Beta-arrestin-2 (ARRB2), Homo sapiens (entries 1 to 207 of 415)

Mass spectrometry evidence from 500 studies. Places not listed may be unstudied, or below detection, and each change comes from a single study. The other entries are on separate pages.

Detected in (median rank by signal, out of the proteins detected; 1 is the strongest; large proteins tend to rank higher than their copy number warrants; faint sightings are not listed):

neutrophils  rank 420 of 3100 (4 studies, 360 to 840)
blood neutrophils  rank 480 of 3500 (10 studies, middle half 350 to 750)
intermediate monocytes  rank 620 of 4100 (1 study)
saliva (microbial community with Homo sapiens)  rank 410 of 1400 (1 study)
low-density neutrophils  rank 670 of 3200 (1 study)
monocytes (Homo sapiens with Zika virus)  rank 700 of 2800 (1 study)
CD8+ CAR-T cells  rank 1200 of 6400 (1 study)
iPSC-derived microglia  rank 1000 of 4800 (4 studies, 700 to 1200)
microglia  rank 1300 of 7200 (1 study)
vertebra bone marrow  rank 1200 of 5400 (1 study)
sputum  rank 740 of 2200 (2 studies, 560 to 930)
mature monocyte-derived dendritic cells (Homo sapiens with human herpesvirus 1)  rank 1000 of 3800 (1 study)
memory T cells  rank 1300 of 5500 (1 study)
peripheral blood AML blasts  rank 1300 of 5500 (1 study)
THP-1 macrophages (Homo sapiens with Vaccinia virus)  rank 1600 of 7200 (1 study)
mature monocyte-derived dendritic cells (Homo sapiens with human herpesvirus 2)  rank 1200 of 3800 (1 study)
mature monocyte-derived dendritic cells  rank 1200 of 3800 (1 study)
pelvis bone marrow  rank 1400 of 5500 (1 study)
monocyte-derived mature dendritic cells  rank 1200 of 3900 (1 study)
monocyte-derived mature dendritic cells (Homo sapiens with Human alphaherpesvirus 1)  rank 1200 of 3900 (1 study)
mobilized peripheral blood CD34+ cells  rank 1800 of 8300 (1 study)
leukocytes  rank 590 of 880 (1 study)
JeKo-1 cells  rank 1500 of 5500 (1 study)
naive T cells  rank 1500 of 5400 (1 study)
AML blasts  rank 1500 of 5800 (2 studies)
SEM cells  rank 1800 of 8100 (1 study)
KCNR cells  rank 1900 of 8700 (1 study)
drain fluid  rank 800 of 1500 (1 study)
monocytes  rank 1100 of 2900 (4 studies, 650 to 2300)
CD4+ T cells  rank 1800 of 7700 (3 studies, 1300 to 2300)
monocyte-derived macrophages  rank 1500 of 5000 (8 studies, middle half 1300 to 1800)
telencephalic organoids  rank 1600 of 5900 (1 study)
A549 cells (Homo sapiens with Simian adenovirus Y25 with Severe acute respiratory syndrome coronavirus 2)  rank 1700 of 6400 (1 study)
leukemic stem/progenitor cells  rank 1900 of 7800 (1 study)
monocyte-derived dendritic cells  rank 1000 of 2100 (1 study)
bronchoalveolar lavage fluid  rank 1200 of 3200 (2 studies, 900 to 1600)
iPSC-derived macrophages  rank 1500 of 4500 (4 studies, 1300 to 3100)
LOUCY cells  rank 1300 of 3600 (1 study)
Mast97 cells  rank 2100 of 8700 (1 study)
CD34+ hematopoietic stem/progenitor cells  rank 1900 of 7000 (1 study)
peripheral blood leukemia cells  rank 1700 of 5600 (3 studies, 1700 to 3000)
peripheral blood leukocytes  rank 1500 of 4100 (1 study)
HL-60 cells  rank 1700 of 5500 (4 studies, 1600 to 3400)
peripheral blood mononuclear cells  rank 1800 of 5900 (5 studies, 730 to 2500)
monocyte-derived mature dendritic cells (Homo sapiens with Human alphaherpesvirus 2)  rank 1500 of 3900 (1 study)
MUTZ-3 cells  rank 1500 of 4200 (1 study)
MAST109 cells  rank 2200 of 8700 (1 study)
Jurkat cells  rank 1800 of 5900 (18 studies, middle half 1500 to 2400)
thrombus  rank 830 of 1200 (1 study)
T cells  rank 1500 of 3900 (6 studies, 1100 to 2200)
U937 cells  rank 1800 of 5400 (6 studies, 1100 to 2700)
U1 cells (Homo sapiens with Human immunodeficiency virus 1)  rank 2000 of 6400 (1 study)
MOLT-16 cells  rank 1400 of 3400 (1 study)
NALM-6 cells  rank 2300 of 8100 (1 study)
OCI cells  rank 1400 of 2900 (1 study)
adipose tissue mast cells  rank 1400 of 3000 (1 study)
Flp-In T-REx 293 cells  rank 2300 of 8300 (1 study)
skin mast cells  rank 1400 of 2900 (1 study)
THP-1 macrophages  rank 2000 of 5500 (5 studies, 1400 to 3100)
pelvis  rank 1900 of 5400 (1 study)
macrophages  rank 1600 of 3600 (2 studies, 1300 to 1900)
RKO cells  rank 1900 of 5200 (9 studies, middle half 1800 to 2100)
carotid atherosclerotic plaque  rank 1800 of 4400 (1 study)
NCI-H660 cells  rank 2600 of 9500 (1 study)
activated CD4+ T cells  rank 1600 of 3400 (1 study)
OCI-AML5 cells  rank 2100 of 5900 (1 study)
AML cells  rank 2100 of 5800 (4 studies, 1900 to 3300)
P12-ICHIKAWA cells  rank 1600 of 3300 (1 study)
JJN-3 cells  rank 2500 of 8400 (1 study)
HSB-2 cells  rank 1600 of 3300 (1 study)
HEK293 cells  rank 2400 of 7000 (33 studies, middle half 2200 to 3400)
skull  rank 1800 of 4200 (2 studies, 1300 to 2400)
NT2-D1 cells  rank 2000 of 4800 (1 study)
cerebral organoids  rank 2300 of 6800 (5 studies, 1400 to 4100)
induced neurons  rank 2600 of 7600 (3 studies, 1800 to 3100)
MEG-01 cells  rank 2500 of 7300 (2 studies, 2200 to 2900)
KG-1 cells  rank 2300 of 6000 (1 study)
sonicate fluid  rank 1600 of 2700 (1 study)
HEK293 Flp-In cells  rank 2800 of 8400 (1 study)
neural progenitor cells  rank 2600 of 7300 (3 studies, 2200 to 2800)
Ramos cells  rank 2500 of 6600 (3 studies, 2400 to 2500)
Flp-In 293 cells  rank 2700 of 7700 (1 study)
circulating osteoprogenitor cells  rank 1600 of 2900 (1 study)
CD4+ CAR-T cells  rank 2200 of 5100 (1 study)
urine  rank 1500 of 2300 (1 study)
NB4 cells  rank 2200 of 4900 (2 studies, 1700 to 2600)
CD8+ T cells  rank 1600 of 2800 (2 studies, 1600 to 1700)
skull bone marrow  rank 2100 of 4300 (1 study)
iPSC-derived neuronal cells  rank 2700 of 7600 (1 study)
CD3+ T cells  rank 1700 of 3100 (1 study)
CD8+ T cell clones  rank 1700 of 2800 (1 study)
skin-derived mast cells  rank 2000 of 4100 (1 study)
RS4;11 cells  rank 2400 of 5800 (1 study)
CD34+ bone marrow cells  rank 2000 of 4100 (1 study)
hippocampus  rank 2100 of 4100 (1 study)
GSC456 glioblastoma stem cells  rank 2700 of 7000 (1 study)
NCI-H929 cells  rank 3000 of 8500 (1 study)
ALL-SIL cells  rank 1900 of 3300 (1 study)
gingival crevicular fluid (Homo sapiens with microbial community)  rank 1600 of 2500 (1 study)
acute myeloid leukemia cells  rank 2200 of 4300 (1 study)
olfactory mucosa  rank 1900 of 3300 (1 study)
SKM-1 cells  rank 2600 of 6000 (1 study)
HEK293A cells  rank 2200 of 4400 (1 study)
iPSC-derived neurons  rank 2700 of 6800 (6 studies, 2200 to 3200)
embryoid bodies  rank 3200 of 9500 (1 study)
induced regulatory T cells  rank 2000 of 3500 (1 study)
colon  rank 2300 of 4800 (1 study)
vertebra  rank 2600 of 5700 (1 study)
T-REx-293 cells  rank 2800 of 7100 (2 studies, 2600 to 3100)
H1299 cells  rank 2900 of 7300 (3 studies, 2200 to 3700)
MV4-11 cells  rank 2800 of 6700 (5 studies, 1400 to 4300)
CD4+CCR6+ T cells  rank 2400 of 5000 (1 study)
KM12L4a cells  rank 2600 of 5600 (1 study)
dentate gyrus  rank 2400 of 4900 (1 study)
blastocyst  rank 2600 of 5800 (1 study)
COR-L24 cells  rank 3200 of 8500 (1 study)
KYSE-270 cells  rank 3200 of 8300 (1 study)
double-positive cells  rank 2700 of 5800 (1 study)
cancer cell lines  rank 3000 of 7300 (1 study)
T-ALL cells  rank 3100 of 7500 (1 study)
QBI-293 cells  rank 3000 of 7000 (1 study)
lymphoma cell lines  rank 3400 of 9100 (1 study)
regulatory T cells  rank 2000 of 3100 (1 study)
temporal cortex  rank 2400 of 4300 (1 study)
OCI-Ly1 cells  rank 3200 of 7900 (1 study)
lung tumor  rank 3000 of 6600 (3 studies, 2800 to 3800)
A549 cells  rank 3000 of 6900 (17 studies, middle half 2400 to 3800)
HAP1 cells  rank 3100 of 7100 (10 studies, middle half 2600 to 3700)
PL-21 cells  rank 2800 of 5700 (1 study)
lung  rank 3100 of 7300 (4 studies, 2300 to 3700)
PEER cells  rank 2100 of 3400 (1 study)
SIG-M5 cells  rank 2800 of 5800 (1 study)
induced pluripotent stem cells  rank 3300 of 7700 (12 studies, middle half 2900 to 4100)
germinal vesicle oocytes  rank 2900 of 6000 (1 study)
neurons  rank 2900 of 5800 (1 study)
medulloblastoma  rank 3300 of 7700 (2 studies, 2700 to 3900)
neural stem cells  rank 3500 of 8400 (2 studies, 3000 to 4000)
HFFF-TERT fibroblasts (Homo sapiens with Human betaherpesvirus 5)  rank 3300 of 7800 (1 study)
HEL92.1.7 cells  rank 2900 of 5800 (1 study)
OCI-AML3 cells  rank 2500 of 4300 (3 studies, 1800 to 2800)
fibroblasts (Homo sapiens with Human betaherpesvirus 5)  rank 3200 of 6900 (1 study)
foreskin fibroblasts  rank 3600 of 9000 (1 study)
brain  rank 3000 of 6300 (1 study)
renal proximal tubular epithelial cells (Homo sapiens with BK polyomavirus)  rank 3300 of 7500 (1 study)
HEK293T cells  rank 3100 of 6400 (25 studies, middle half 2600 to 3900)
cortical organoids  rank 2600 of 4700 (2 studies, 2400 to 2900)
renal proximal tubular epithelial cells  rank 3300 of 7500 (1 study)
PC-3 cells  rank 3700 of 9000 (1 study)
fibroblasts (Homo sapiens with human cytomegalovirus)  rank 3200 of 6600 (1 study)
OCI-AML2 cells  rank 2800 of 5200 (2 studies, 2600 to 3100)
EOL-1 cells  rank 3000 of 5900 (1 study)
prostate cancer cells  rank 3900 of 9600 (1 study)
HFFF2 cells (Homo sapiens with Human betaherpesvirus 5)  rank 3300 of 6800 (1 study)
NBL-S cells  rank 2500 of 3900 (1 study)
platelets  rank 2400 of 3800 (2 studies, 2200 to 2600)
SW620 cells  rank 3400 of 7200 (2 studies, 3100 to 3700)
pleura  rank 3000 of 5500 (1 study)
blood  rank 2300 of 3400 (1 study)
LS180 cells  rank 4200 of 11000 (1 study)
lung adenocarcinoma cells  rank 3400 of 7100 (2 studies)
liver metastasis  rank 3400 of 7000 (1 study)
WaGa cells (Homo sapiens with Merkel cell polyomavirus)  rank 2600 of 4200 (1 study)
MelJuSo cells  rank 3300 of 6700 (1 study)
HUVEC-CS cells  rank 3100 of 5900 (1 study)
craniopharyngioma  rank 3000 of 5300 (1 study)
chronic lymphocytic leukemia cells  rank 2600 of 4000 (2 studies, 2500 to 2700)
LGG275 astrocytoma cells  rank 3000 of 5300 (1 study)
KURAMOCHI cells  rank 2900 of 5100 (1 study)
THP-1 cells  rank 3200 of 6000 (5 studies, 1900 to 3500)
1321N1 cells  rank 4300 of 11000 (1 study)
melanoma cells  rank 3200 of 6100 (2 studies, 3200 to 3300)
THP-1 cells (Homo sapiens with Semliki Forest virus)  rank 2900 of 4900 (1 study)
HCT116 cells  rank 3400 of 6700 (15 studies, middle half 2800 to 3800)
fibroblasts  rank 3400 of 6800 (1 study)
embryonic stem cells  rank 3500 of 7200 (5 studies, 2200 to 4900)
liver  rank 3500 of 7000 (3 studies, 3100 to 3600)
OV81.2 cells  rank 3500 of 7200 (1 study)
MEL202 R625G-DEG cells  rank 3700 of 7900 (1 study)
iPSC-derived cardiomyocyte differentiation culture  rank 2800 of 4400 (1 study)
GP2d cells  rank 3300 of 6200 (1 study)
SH-SY5Y cells  rank 3600 of 7500 (11 studies, middle half 2700 to 4100)
D283 Med cells  rank 4100 of 9600 (1 study)
ES-2 cells  rank 2900 of 4800 (1 study)
OVCAR-3 cells  rank 3900 of 8700 (2 studies, 2800 to 5100)
SK-MEL-147 cells  rank 3800 of 8000 (1 study)
prefrontal cortex  rank 3900 of 8500 (1 study)
MOLT-4 cells  rank 3000 of 5000 (1 study)
glioma stem cells  rank 3900 of 8500 (2 studies, 3400 to 4400)
pluripotent stem cell-derived neurons  rank 2700 of 4100 (1 study)
SET-2 cells  rank 3300 of 5900 (1 study)
umbilical vein endothelial cells  rank 3400 of 6500 (1 study)
LP-1 cells  rank 3900 of 8100 (1 study)
LNCaP cells  rank 3500 of 6600 (3 studies, 3400 to 4300)
DU145 cells  rank 3400 of 6200 (2 studies, 2600 to 4200)
LS174T cells  rank 3300 of 6000 (1 study)
Merkel cell carcinoma xenograft tumor (Homo sapiens with Mus musculus)  rank 4400 of 11000 (1 study)
medulloblastoma tumor  rank 3900 of 8300 (1 study)
KM12 cells  rank 3600 of 6700 (1 study)
OVCAR-8 cells  rank 3500 of 6300 (2 studies, 2800 to 4200)
nasal mucosa  rank 2700 of 4000 (1 study)
thoracic aorta  rank 3600 of 6800 (1 study)
MIA PaCa-2 cells  rank 3600 of 6800 (3 studies, 3200 to 3800)
HepG2 cells  rank 3900 of 7800 (12 studies, middle half 3700 to 4500)
BT-549 cells  rank 3800 of 7500 (1 study)
HFFF-TERT fibroblasts (Homo sapiens with human cytomegalovirus)  rank 3300 of 5800 (1 study)
AC16 cells  rank 3500 of 6500 (2 studies, 3000 to 4100)
BLM cells  rank 3900 of 7700 (1 study)